# HK3 (Hexokinase-3), Homo sapiens

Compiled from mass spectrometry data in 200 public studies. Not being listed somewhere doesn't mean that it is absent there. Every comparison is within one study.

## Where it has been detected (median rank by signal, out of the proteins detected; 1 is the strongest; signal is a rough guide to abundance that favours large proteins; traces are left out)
- blood neutrophils; #110 of 3500 (10 studies, middle half 90 to 270)
- low-density neutrophils; #110 of 3200 (1 study)
- neutrophils; #150 of 3100 (4 studies, 70 to 380)
- monocytes (Homo sapiens with Zika virus); #220 of 2800 (1 study)
- monocyte-derived macrophages; #290 of 3400 (11 studies, middle half 88 to 460)
- microglia; #450 of 7200 (1 study)
- macrophages; #330 of 3600 (2 studies, 210 to 450)
- monocyte-derived mature dendritic cells (Homo sapiens with Human alphaherpesvirus 2); #360 of 3900 (1 study)
- mature monocyte-derived dendritic cells (Homo sapiens with human herpesvirus 2); #360 of 3800 (1 study)
- intermediate monocytes; #380 of 4100 (1 study)
- uterine fluid; #300 of 2400 (1 study)
- leukocytes; #180 of 880 (1 study)
- monocyte-derived mature dendritic cells; #390 of 3900 (1 study)
- mature monocyte-derived dendritic cells; #390 of 3800 (1 study)
- monocytes; #350 of 2900 (4 studies, 220 to 360)
- monocyte-derived mature dendritic cells (Homo sapiens with Human alphaherpesvirus 1); #420 of 3900 (1 study)
- intervertebral disc (Homo sapiens with Mycobacterium tuberculosis); #260 of 1400 (1 study)
- cerebral thrombus; #160 of 530 (1 study)
- gingival crevicular fluid; #210 of 880 (1 study)
- saliva (microbial community with Homo sapiens); #250 of 1200 (2 studies, 120 to 390)
- BE(2)-C cells; #640 of 7400 (1 study)
- mature monocyte-derived dendritic cells (Homo sapiens with human herpesvirus 1); #470 of 3800 (1 study)
- NB4 cells; #480 of 3800 (1 study)
- circulating osteoprogenitor cells; #460 of 2900 (1 study)
- gingival crevicular fluid (Homo sapiens with microbial community); #430 of 2500 (1 study)
- vertebra; #720 of 5700 (1 study)
- pelvis bone marrow; #710 of 5500 (1 study)
- epithelium overlying fibroblastic foci; #480 of 2500 (1 study)
- drain fluid; #380 of 1500 (1 study)
- metastatic tumor; #480 of 2100 (1 study)
- wound fluid; #290 of 750 (1 study)
- pelvis; #800 of 5400 (1 study)
- intervertebral disc; #420 of 1400 (1 study)
- vertebra bone marrow; #830 of 5400 (1 study)
- tumor-associated macrophages; #790 of 4700 (2 studies, 83 to 1500)
- sonicate fluid; #500 of 1900 (2 studies, 490 to 510)
- surgical drain fluid; #480 of 1700 (1 study)
- iPSC-derived macrophages; #810 of 4500 (4 studies, 110 to 1500)
- pleura; #920 of 5500 (1 study)
- sputum; #530 of 1800 (3 studies, 290 to 940)
- bronchoalveolar lavage fluid; #600 of 1900 (4 studies, 320 to 1100)
- nasal secretions; #510 of 1400 (1 study)
- SKM-1 cells; #1100 of 6000 (1 study)
- peripheral blood leukemia cells; #1100 of 5600 (3 studies, 970 to 4000)
- peripheral blood mononuclear cells; #1200 of 6100 (4 studies, 670 to 1600)
- head and neck squamous cell carcinoma tumor; #1600 of 9200 (1 study)
- saliva; #460 of 770 (5 studies, 230 to 500)
- liver metastasis; #1400 of 7000 (1 study)
- peripheral blood AML blasts; #1300 of 5500 (1 study)
- iPSC-derived microglia; #1000 of 3100 (3 studies, 750 to 3500)
- thrombus; #760 of 1800 (2 studies, 500 to 1000)
- AML blasts; #1400 of 5800 (2 studies, 880 to 1900)
- melanoma; #1500 of 6100 (2 studies)
- lung alveoli; #810 of 1700 (1 study)
- skull; #1300 of 4200 (2 studies, 1100 to 1400)
- skull bone marrow; #1400 of 4300 (1 study)
- lung tumor; #1600 of 5700 (4 studies, 580 to 4700)
- CD34+ hematopoietic stem/progenitor cells; #1800 of 7000 (1 study)
- carotid atherosclerotic plaque; #1400 of 4400 (1 study)
- pancreatic tumor; #1600 of 5100 (4 studies, 1200 to 2700)
- mural thrombus; #920 of 1700 (1 study)
- colorectal tumor; #1400 of 4000 (5 studies, 1200 to 3900)
- lung; #1300 of 3400 (7 studies, 710 to 2000)
- alveoli; #870 of 1400 (1 study)
- cortical plate; #1200 of 2600 (1 study)
- bone marrow leukemic blasts; #1100 of 2200 (1 study)
- blood; #1400 of 3400 (1 study)
- carotid artery; #1200 of 2200 (1 study)
- thyroid; #1100 of 1900 (1 study)
- urinary bladder; #1800 of 4600 (1 study)
- pancreatic tumor stroma; #1200 of 1900 (1 study)
- pluripotent stem cells; #2100 of 5600 (1 study)
- synovial membrane; #2400 of 7000 (1 study)
- liver; #2100 of 4800 (17 studies, middle half 1700 to 2400)
- pancreatic stroma; #2200 of 5300 (1 study)
- OCI-AML2 cells; #2300 of 5200 (2 studies, 1600 to 2900)
- differentiated neurons; #1800 of 3200 (1 study)
- metastatic pancreatic ductal adenocarcinoma tumor; #2700 of 7000 (1 study)
- AML cells; #2500 of 6000 (1 study)
- ventricular zone; #1700 of 2600 (1 study)
- ovarian tumor; #2900 of 7300 (3 studies, 2500 to 4600)
- acute myeloid leukemia cells; #2200 of 4300 (1 study)
- mobilized peripheral blood CD34+ cells; #3200 of 8300 (1 study)
- Burkitt lymphoma tumor; #2500 of 4900 (1 study)
- neuroepithelial stem cells; #2000 of 3200 (1 study)
- T cells; #2400 of 4400 (1 study)
- skin; #2100 of 3400 (3 studies, 1900 to 2400)
- 3D bone model; #2100 of 3300 (1 study)
- tumor; #2900 of 6200 (1 study)
- colon; #2600 of 4600 (4 studies, 610 to 3300)
- breast; #3000 of 5900 (1 study)
- sperm; #3300 of 6800 (2 studies, 2200 to 4300)
- THP-1 macrophages (Homo sapiens with Vaccinia virus); #3400 of 7200 (1 study)
- breast tumor; #3400 of 6700 (1 study)
- THP-1 macrophages; #3000 of 5200 (4 studies, 1300 to 3400)
- aortic valve; #2600 of 3800 (1 study)
- HFFF-TERT fibroblasts (Homo sapiens with human cytomegalovirus); #3200 of 5800 (1 study)
- fibroblasts (Homo sapiens with human cytomegalovirus); #3400 of 6600 (1 study)
- MUTZ-3 cells; #2800 of 4200 (1 study)
- ovarian carcinoma; #2900 of 4400 (1 study)
- oral squamous cell carcinoma; #3100 of 4600 (1 study)
- HFFF-TERT fibroblasts; #4000 of 7000 (1 study)
- cerebral cortex; #3500 of 5500 (1 study)
- exocrine pancreas parenchyma; #3700 of 5900 (1 study)
- jejunal mucosa; #3900 of 6400 (1 study)
- myocardium; #4000 of 6000 (1 study)
- thoracic aorta; #4400 of 6800 (1 study)
- leukemic stem/progenitor cells; #5100 of 7800 (1 study)
- medulloblastoma; #5600 of 8200 (1 study)
- medulloblastoma tumor; #5700 of 8300 (1 study)

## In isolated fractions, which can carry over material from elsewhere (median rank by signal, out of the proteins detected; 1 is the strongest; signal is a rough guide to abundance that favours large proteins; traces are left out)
- neutrophils, cytosol; #53 of 980 (2 studies, 42 to 64)
- salivary pellicle, 3-min pellicle; #44 of 440 (1 study)
- monocyte-derived macrophages, culture medium; #69 of 930 (1 study)
- bronchoalveolar lavage fluid, depleted of abundant proteins; #130 of 1700 (1 study)
- wound fluid, peptide fraction (<30 kDa filtrate); #150 of 840 (1 study)
- middle frontal gyrus, membranes; #270 of 1700 (1 study)
- saliva, extracellular vesicles; #230 of 1100 (1 study)
- PLB-985 cells, extracellular vesicles; #420 of 1500 (1 study)
- PLB-985 cells, extracellular vesicles (Homo sapiens with Aspergillus fumigatus); #450 of 1500 (1 study)

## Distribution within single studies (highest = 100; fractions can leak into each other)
- pleura cancer cell lines 100, central nervous system cancer cell lines 65, thyroid cancer cells 57, upper aerodigestive tract cancer cell lines 54, down to endometrium cancer cell lines 29
- Kupffer cells 100
- SKM-1 cells 100, OCI-AML2 cells 22, OCI-AML3 cells 7, THP-1 cells 5, down to MV4-11 cells 1
- stromal vascular fraction 100, white adipose tissue 29

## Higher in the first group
- ascending colon biopsies from pediatric patients | Crohn's disease affected area vs control | 17-fold (n=32)
- ascending colon biopsies from pediatric patients | ulcerative colitis affected area vs control | 17-fold (n=30)
- large extracellular vesicles isolated from blood plasma of healthy adults | 7 days storage vs immediate processing, citrate tube | quantified only in Citrate 7 d (n=3)
- high-abundance-protein-depleted serum from adult humans | COVID-19 patients vs healthy controls | 1.5-fold (n=7)
- colon tissue from colorectal cancer patients | colorectal cancer tumor vs adjacent normal tissue | 1.8-fold (n=45)
- colorectal carcinoma tissue vs colorectal adenoma tissue | colorectal cancer vs adenoma | 1.6-fold (n=30)
- colorectal adenocarcinoma tissue of colorectal cancer patients vs colonic mucosa of colorectal cancer patients | colorectal adenocarcinoma vs matched benign colonic mucosa | 9.7-fold (n=15)
- human neocortex-derived neuroepithelial stem cell cultures | 120 days of differentiation vs undifferentiated stem cells | 2.9-fold (n=2)
- infrarenal abdominal aorta tissue from human adults | aneurysm tissue without thrombus vs control aorta | 12-fold (n=5)
- intestinal biopsies (ileum or colon) from newly diagnosed, treatment-naive patients and healthy controls | Crohn's disease vs healthy control | 4-fold (n=67)
- monocyte-derived myeloid cells from healthy human blood donors vs monocytes from healthy human blood donors | M1 macrophages vs monocytes | 1.9-fold (n=3)
- monocyte-derived myeloid cells from healthy human blood donors vs monocytes from healthy human blood donors | M2 macrophages vs monocytes | 1.6-fold (n=3)
- in vitro polarized macrophages derived from blood monocytes of healthy donors | M1 polarization (LPS + IFN-gamma) vs M2 polarization (IL-4 + IL-13) | 2.6-fold (n=3)
- monocyte-derived myeloid cells from healthy human blood donors | CAF-induced MDSC vs immature dendritic cells | 4.9-fold (n=3)
- laser-microdissected cells from formalin-fixed prostate tissue of a patient with signet ring cell carcinoma | signet ring carcinoma cells vs non-cancerous epithelial cells | quantified only in signet ring cells (n=3)
- skin biopsies of human volunteers | skin incision vs contralateral non-incised skin | 2.8-fold (n=21)
- full-thickness skin biopsies from leg wounds of healthy older adults | 2 days after wounding vs 1 day after wounding | 3.5-fold (n=14)
- full-thickness skin biopsies from leg wounds of healthy older adults | 7 days after wounding vs 1 day after wounding | 2.8-fold (n=14)
- sonicate fluid from arthroplasty components removed at revision surgery from people | periprosthetic joint infection vs non-infectious arthroplasty failure | 3.6-fold (n=24)
- in vitro stimulated primary human T cells | chronic vs acute stimulation at day 8 | 9.4-fold (n=3)
- PMA-differentiated human THP-1 macrophages vs human THP-1 cells | PMA-differentiated M0 macrophages vs undifferentiated THP-1 monocytes | 2.3-fold (n=3)
- human U1 promonocytic cells latently infected with HIV-1 | prostratin vs untreated | 1.4-fold (n=3)
- human U1 promonocytic cells latently infected with HIV-1 | DON vs untreated | 1.3-fold (n=3)
- human U1 promonocytic cells latently infected with HIV-1 | DON plus prostratin vs untreated | 1.4-fold (n=3)

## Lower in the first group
- human induced pluripotent stem cells 201B7 vs human dermal fibroblasts HDF1388 in culture | iPSC 201B7 vs parental dermal fibroblasts | quantified only in Fibroblasts (n=3)
- liver tissue from patients with hepatocellular carcinoma | hepatocellular carcinoma tumor vs adjacent non-tumor tissue | 5-fold (n=124)
- immune cell-depleted cell pellets (tumor, hepatocyte and stromal cells) from liver tissue of patients with hepatocellular carcinoma | hepatocellular carcinoma tumor vs adjacent non-tumorous liver | 1.9-fold (n=29)
- human THP-1 cells | Semliki Forest virus infection vs mock | 1.7-fold (n=4)

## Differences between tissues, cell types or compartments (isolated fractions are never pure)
- archival FFPE triple-negative breast cancer tissue, laser-microdissected cellular neighborhoods | immune-enriched vs tumor-enriched cellular neighborhood | 23-fold higher (n=4)
- laser-capture microdissected formalin-fixed lung tissue from humans | fibroblastic foci vs IPF alveoli | 5.9-fold lower (n=12)
- Homo sapiens | low-density vs normal-density neutrophils, both from G-CSF-treated donors | 2.3-fold lower (n=6)
- Homo sapiens | stroma vs tumor epithelium | 3.3-fold higher (n=15)
- Homo sapiens | skull vs vertebra | 1.8-fold lower (n=15)
- Homo sapiens | whole adipose tissue vs stromal vascular fraction | 3.2-fold lower (n=7)

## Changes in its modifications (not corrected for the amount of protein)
- S3 phosphorylation (P52790): mononuclear cells from acute myeloid leukemia patient blood, snap-frozen | overnight delay vs direct processing, both snap-frozen | 12-fold higher (n=2)